BBS6 (MKKS)-GFP interaction partners in human HEK293T cells: GFP-Trap pull-down compared with GFP alone

HEK293T cells were transfected with GFP-tagged BBS6 or with free eGFP, and the tagged proteins were captured on anti-GFP beads so that co-purifying proteins could be identified. BBS6, encoded by the MKKS gene, is a chaperonin-like protein. Together with BBS10, BBS12 and the CCT chaperonin it helps assemble the BBSome, the ciliary trafficking complex that is defective in Bardet-Biedl syndrome. The study looked for partners that might link BBS proteins to DNA damage responses, DNA repair and cell death.

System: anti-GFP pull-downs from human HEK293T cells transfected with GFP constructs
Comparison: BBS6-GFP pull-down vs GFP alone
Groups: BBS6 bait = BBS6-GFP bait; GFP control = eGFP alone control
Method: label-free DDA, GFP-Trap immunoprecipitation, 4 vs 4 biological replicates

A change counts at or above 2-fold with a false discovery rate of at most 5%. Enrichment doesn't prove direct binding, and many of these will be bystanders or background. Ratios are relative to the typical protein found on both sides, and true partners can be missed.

Of 1136 proteins compared, 278 were enriched.

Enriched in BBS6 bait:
AP2B1 [P63010] [54x, 4/4 agree]
MKKS [Q9NPJ1] [28x, 4/4 agree]
TUBB4B/TUBB4A [P68371] [14x, 4/4 agree]
HSPA8 [P11142] [13x, 4/4 agree]
GNL3L [Q9NVN8] [12x, 4/4 agree]
DNAJA1 [P31689] [12x, 4/4 agree]
PCBP2 [Q15366] [12x, 4/4 agree]
CACYBP [Q9HB71] [12x, 4/4 agree]
HSPA6 [P17066] [11x, 4/4 agree]
HSPH1 [Q92598] [10x, 4/4 agree]
PSMC1 [P62191] [9.8x, 4/4 agree]
BAG2 [O95816] [9.8x, 4/4 agree]
PSMC2 [P35998] [8.9x, 4/4 agree]
YWHAE [P62258] [8.9x, 4/4 agree]
PSMC3 [P17980] [8.8x, 4/4 agree]
CKAP5 [Q14008] [8.3x, 4/4 agree]
HSPA1B/HSPA1A [P0DMV9] [8x, 4/4 agree]
DNAJC7 [Q99615] [7.8x, 4/4 agree]
PSMD6 [Q15008] [7.6x, 4/4 agree]
XPO1 [O14980] [7.6x, 4/4 agree]
HSP90AB2P [Q58FF8] [7.5x, 4/4 agree]
MTCH2 [Q9Y6C9] [7.4x, 4/4 agree]
CCT8 [P50990] [7x, 4/4 agree]
HSP90AA1 [P07900] [6.8x, 4/4 agree]
PRDX2 [P32119] [6.8x, 4/4 agree]
TUBB [P07437] [6.7x, 4/4 agree]
PSMC4 [P43686] [6.7x, 4/4 agree]
EPRS1 [P07814] [6.4x, 4/4 agree]
IRS4 [O14654] [6.3x, 4/4 agree]
RARS1 [P54136] [6.2x, 4/4 agree]
AIMP1 [Q12904] [6.2x, 4/4 agree]
PAICS [P22234] [6.1x, 4/4 agree]
IARS1 [P41252] [5.9x, 4/4 agree]
MARS1 [P56192] [5.6x, 4/4 agree]
RPS27A/UBA52/UBB/… [P62979] [5.6x, 4/4 agree]
CCT5 [P48643] [5.5x, 4/4 agree]
CCT7 [Q99832] [5.4x, 4/4 agree]
WDR3 [Q9UNX4] [5.3x, 4/4 agree]
NKRF [O15226] [5.2x, 4/4 agree]
HSP90AB1 [P08238] [5.2x, 4/4 agree]
CHCHD3 [Q9NX63] [5.1x, 4/4 agree]
FASN [P49327] [5x, 4/4 agree]
GNB2 [P62879] [5x, 4/4 agree]
ARCN1 [P48444] [4.9x, 4/4 agree]
CCT2 [P78371] [4.8x, 4/4 agree]
PSMD3 [O43242] [4.6x, 4/4 agree]
NME1 [P15531] [4.6x, 4/4 agree]
PSMA4 [P25789] [4.5x, 4/4 agree]
PSMA7/PSMA8 [O14818] [4.5x, 4/4 agree]
MCM7 [P33993] [4.5x, 4/4 agree]
DARS1 [P14868] [4.5x, 4/4 agree]
VCP [P55072] [4.4x, 4/4 agree]
CCAR1 [Q8IX12] [4.4x, 4/4 agree]
PRDX6 [P30041] [4.3x, 4/4 agree]
TP53 [P04637] [4.3x, 4/4 agree]
PPP5C [P53041] [4.2x, 4/4 agree]
KPNB1 [Q14974] [4.2x, 4/4 agree]
PSMA1 [P25786] [4.1x, 4/4 agree]
EIF5A/EIF5A2/EIF5AL1 [P63241] [4x, 4/4 agree]
RRP15 [Q9Y3B9] [4x, 4/4 agree]
PPP2R1A [P30153] [4x, 4/4 agree]
LARS1 [Q9P2J5] [3.9x, 4/4 agree]
PSMD7 [P51665] [3.9x, 4/4 agree]
CDC37 [Q16543] [3.8x, 4/4 agree]
MTHFD1 [P11586] [3.7x, 4/4 agree]
TUBA1B/TUBA1A/TUBA4A/… [P68363] [3.7x, 4/4 agree]
PHGDH [O43175] [3.6x, 4/4 agree]
PSMB5 [P28074] [3.6x, 4/4 agree]
CCT6A [P40227] [3.6x, 4/4 agree]
PRDX4 [Q13162] [3.6x, 4/4 agree]
SFPQ [P23246] [3.4x, 4/4 agree]
CCT4 [P50991] [3.3x, 4/4 agree]
TCP1 [P17987] [3.3x, 4/4 agree]
SEPTIN7 [Q16181] [3.3x, 4/4 agree]
FAF2 [Q96CS3] [3.2x, 4/4 agree]
YWHAG [P61981] [3.2x, 4/4 agree]
U2SURP [O15042] [3.2x, 4/4 agree]
GNAS [P63092] [3.1x, 4/4 agree]
SLC25A13 [Q9UJS0] [3.1x, 4/4 agree]
RUVBL1 [Q9Y265] [3x, 4/4 agree]
DDX24 [Q9GZR7] [2.9x, 4/4 agree]
GSPT1/GSPT2 [P15170] [2.9x, 4/4 agree]
SLC25A11 [Q02978] [2.9x, 4/4 agree]
DYNC1H1 [Q14204] [2.9x, 4/4 agree]
CEP170 [Q5SW79] [2.9x, 4/4 agree]
SLC25A10 [Q9UBX3] [2.8x, 4/4 agree]
ABCD3 [P28288] [2.8x, 4/4 agree]
RANBP1 [P43487] [2.8x, 4/4 agree]
C1QBP [Q07021] [2.8x, 4/4 agree]
KARS1 [Q15046] [2.8x, 4/4 agree]
KIF5B [P33176] [2.8x, 4/4 agree]
NUDC [Q9Y266] [2.8x, 4/4 agree]
HCFC1 [P51610] [2.7x, 4/4 agree]
WDR77 [Q9BQA1] [2.7x, 4/4 agree]
STOML2 [Q9UJZ1] [2.7x, 4/4 agree]
NUDT21 [O43809] [2.7x, 3/3 agree]
RAB1A [P62820] [2.7x, 4/4 agree]
CHORDC1 [Q9UHD1] [2.7x, 4/4 agree]
DLST [P36957] [2.6x, 4/4 agree]
RUVBL2 [Q9Y230] [2.6x, 4/4 agree]
TUFM [P49411] [2.6x, 4/4 agree]
RPL10A [P62906] [2.6x, 4/4 agree]
ZC3H15 [Q8WU90] [2.5x, 4/4 agree]
PRKDC [P78527] [2.5x, 4/4 agree]
PCBP1 [Q15365] [2.5x, 4/4 agree]
EEF1G [P26641] [2.5x, 4/4 agree]
UQCRC2 [P22695] [2.5x, 4/4 agree]
RPL30 [P62888] [2.4x, 4/4 agree]
STT3A [P46977] [2.4x, 4/4 agree]
SERPINH1 [P50454] [2.4x, 4/4 agree]
MRPS17 [Q9Y2R5] [2.4x, 3/3 agree]
PPFIA1 [Q13136] [2.4x, 4/4 agree]
RAP1A/RAP1B [P62834] [2.3x, 4/4 agree]
TRIM28 [Q13263] [2.3x, 4/4 agree]
AMOT [Q4VCS5] [2.3x, 4/4 agree]
EEF2 [P13639] [2.3x, 4/4 agree]
MCM3 [P25205] [2.3x, 4/4 agree]
SNRPN/SNRPB [P63162] [2.2x, 4/4 agree]
PPP1R10 [Q96QC0] [2.2x, 4/4 agree]
STIP1 [P31948] [2.2x, 4/4 agree]
DDX39A/DDX39B [O00148] [2.2x, 4/4 agree]
PPP1CA [P62136] [2.2x, 4/4 agree]
MTHFD1L [Q6UB35] [2.2x, 4/4 agree]
COPA [P53621] [2.2x, 4/4 agree]
IQGAP1 [P46940] [2.1x, 4/4 agree]
HDLBP [Q00341] [2.1x, 4/4 agree]
CISD2 [Q8N5K1] [2.1x, 4/4 agree]
SMARCD1 [Q96GM5] [2.1x, 3/3 agree]
SPTBN1 [Q01082] [2.1x, 4/4 agree]
SART1 [O43290] [2.1x, 4/4 agree]
SPTAN1 [Q13813] [2.1x, 4/4 agree]
STAU1 [O95793] [2.1x, 4/4 agree]
IMPDH2 [P12268] [2x, 4/4 agree]
GTF3C3 [Q9Y5Q9] [2x, 4/4 agree]
EIF3B [P55884] [2x, 4/4 agree]
STRAP [Q9Y3F4] [2x, 4/4 agree]
EIF3I [Q13347] [2x, 4/4 agree]
RPL13AP3/RPL13A [Q6NVV1] [2x, 4/4 agree]
GANAB [Q14697] [2x, 4/4 agree]
KPNA1/KPNA6/KPNA5 [P52294] [2x, 4/4 agree]

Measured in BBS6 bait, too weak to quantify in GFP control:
RPL36AL [Q969Q0] [4/4 replicates]
BCORL1 [Q5H9F3] [4/4 replicates]
STUB1 [Q9UNE7] [4/4 replicates]
PTGES3 [Q15185] [4/4 replicates]
PSMD11 [O00231] [4/4 replicates]
HSPA4L [O95757] [4/4 replicates]
PSMD2 [Q13200] [4/4 replicates]
RANBP2 [P49792] [4/4 replicates]
PSMC5 [P62195] [4/4 replicates]
CTBP2/CTBP1 [P56545] [4/4 replicates]
C19orf53 [Q9UNZ5] [4/4 replicates]
PHLDB3 [Q6NSJ2] [4/4 replicates]
BAG6 [P46379] [4/4 replicates]
SAMM50 [Q9Y512] [4/4 replicates]
DDB1 [Q16531] [4/4 replicates]
TRAP1 [Q12931] [4/4 replicates]
HERC1 [Q15751] [4/4 replicates]
PSMD1 [Q99460] [4/4 replicates]
QARS1 [P47897] [4/4 replicates]
PSMD13 [Q9UNM6] [4/4 replicates]
WTAP [Q15007] [4/4 replicates]
PSMC6 [P62333] [4/4 replicates]
CNOT1 [A5YKK6] [4/4 replicates]
DNAJA2 [O60884] [4/4 replicates]
FAR1 [Q8WVX9] [4/4 replicates]
DLAT [P10515] [4/4 replicates]
PRMT5 [O14744] [4/4 replicates]
YWHAB [P31946] [4/4 replicates]
WDR6 [Q9NNW5] [4/4 replicates]
SCO2 [O43819] [4/4 replicates]
UBR5 [O95071] [4/4 replicates]
CAPZB [P47756] [4/4 replicates]
SMC2 [O95347] [4/4 replicates]
CNP [P09543] [4/4 replicates]
PSMB1 [P20618] [4/4 replicates]
HUWE1 [Q7Z6Z7] [4/4 replicates]
RAC1/RAC3/RAC2 [P63000] [4/4 replicates]
PSMB4 [P28070] [4/4 replicates]
FARSB [Q9NSD9] [4/4 replicates]
SMC4 [Q9NTJ3] [4/4 replicates]
MTR [Q99707] [4/4 replicates]
NME2/NME2P1 [P22392] [4/4 replicates]
THEM6 [Q8WUY1] [4/4 replicates]
PSMD4 [P55036] [4/4 replicates]
NOL10 [Q9BSC4] [4/4 replicates]
TRABD [Q9H4I3] [4/4 replicates]
RANGAP1 [P46060] [4/4 replicates]
BCCIP [Q9P287] [4/4 replicates]
PRKAR2A [P13861] [4/4 replicates]
COPB1 [P53618] [4/4 replicates]
GTF3C5 [Q9Y5Q8] [4/4 replicates]
HSF2 [Q03933] [4/4 replicates]
AIMP2 [Q13155] [4/4 replicates]
RNF2 [Q99496] [4/4 replicates]
ESPN [B1AK53] [4/4 replicates]
PEX14 [O75381] [4/4 replicates]
MAGED2 [Q9UNF1] [4/4 replicates]
RHOT2 [Q8IXI1] [4/4 replicates]
PLS3 [P13797] [4/4 replicates]
VARS1 [P26640] [4/4 replicates]
PSMD12 [O00232] [4/4 replicates]
ARF4 [P18085] [4/4 replicates]
DDX20 [Q9UHI6] [4/4 replicates]
DIS3 [Q9Y2L1] [4/4 replicates]
POLR2B [P30876] [4/4 replicates]
BAG3 [O95817] [4/4 replicates]
PSMA3 [P25788] [4/4 replicates]
SMC3 [Q9UQE7] [4/4 replicates]
SQSTM1 [Q13501] [4/4 replicates]
TCAF1 [Q9Y4C2] [4/4 replicates]
BAG5 [Q9UL15] [4/4 replicates]
MYH10 [P35580] [4/4 replicates]
WRNIP1 [Q96S55] [4/4 replicates]
PSMD14 [O00487] [4/4 replicates]
AHCYL1/AHCYL2 [O43865] [4/4 replicates]
OPA1 [O60313] [4/4 replicates]
ZNF318 [Q5VUA4] [4/4 replicates]
PSMB6 [P28072] [4/4 replicates]
CSE1L [P55060] [4/4 replicates]
GEMIN5 [Q8TEQ6] [4/4 replicates]
ABCE1 [P61221] [4/4 replicates]
GEMIN4 [P57678] [4/4 replicates]
GART [P22102] [4/4 replicates]
SMC1A [Q14683] [4/4 replicates]
GOLGA2 [Q08379] [4/4 replicates]
CEP55 [Q53EZ4] [4/4 replicates]
MAT2A [P31153] [4/4 replicates]
ENOX2 [Q16206] [4/4 replicates]
GMPS [P49915] [4/4 replicates]
PEX3 [P56589] [4/4 replicates]
RAP2C/RAP2B/RAP2A [Q9Y3L5] [4/4 replicates]
GIGYF2 [Q6Y7W6] [4/4 replicates]
ETF1 [P62495] [4/4 replicates]
CAPZA1 [P52907] [4/4 replicates]
DCAF7 [P61962] [4/4 replicates]
COPB2 [P35606] [4/4 replicates]
NUP155 [O75694] [4/4 replicates]
RPAP3 [Q9H6T3] [4/4 replicates]
AHCY [P23526] [4/4 replicates]
POLR1C [O15160] [4/4 replicates]
HSPA2 [P54652] [4/4 replicates]
FTSJ1 [Q9UET6] [4/4 replicates]
SLC25A18/SLC25A22 [Q9H1K4] [4/4 replicates]
MCM6 [Q14566] [4/4 replicates]
RAE1 [P78406] [4/4 replicates]
HSPA4 [P34932] [4/4 replicates]
FARSA [Q9Y285] [4/4 replicates]
CDK4 [P11802] [4/4 replicates]
ARL8B/ARL8A [Q9NVJ2] [4/4 replicates]
SIPA1 [Q96FS4] [4/4 replicates]
CLUH [O75153] [4/4 replicates]
PSMB7 [Q99436] [4/4 replicates]
CTNND1 [O60716] [4/4 replicates]
SPTLC1 [O15269] [4/4 replicates]
DOCK7 [Q96N67] [4/4 replicates]
RMDN3 [Q96TC7] [4/4 replicates]
AKAP1 [Q92667] [4/4 replicates]
RAB1B [Q9H0U4] [4/4 replicates]
ZNF281 [Q9Y2X9] [4/4 replicates]
KIF11 [P52732] [4/4 replicates]
TBC1D4 [O60343] [4/4 replicates]
MAPRE2 [Q15555] [4/4 replicates]
ABCD1 [P33897] [4/4 replicates]
ESYT1 [Q9BSJ8] [4/4 replicates]
UBR4 [Q5T4S7] [4/4 replicates]
MRE11 [P49959] [4/4 replicates]
WDR5 [P61964] [4/4 replicates]
DBN1 [Q16643] [4/4 replicates]
TELO2 [Q9Y4R8] [4/4 replicates]
ARHGDIA [P52565] [4/4 replicates]
GET4 [Q7L5D6] [4/4 replicates]
USP9X [Q93008] [4/4 replicates]
GOLGB1 [Q14789] [4/4 replicates]
DNAJB1 [P25685] [4/4 replicates]
RAB3GAP1 [Q15042] [4/4 replicates]
UBXN1 [Q04323] [4/4 replicates]
AIP [O00170] [4/4 replicates]
BBS7 [Q8IWZ6] [4/4 replicates]

The bait co-purifies with a broad chaperone network: the CCT subunit CCT8, HSP70 and HSP90 family members, the co-chaperones DNAJA1, DNAJC7, BAG2 and PTGES3, and the chaperone-associated ubiquitin ligase STUB1 (CHIP), along with 26S proteasome regulatory subunits. This fits the chaperonin-like nature of BBS6, although some of it may reflect handling of an overexpressed protein. Nuclear transport factors are also enriched, including XPO1, RANBP2, RANGAP1 and importin alpha.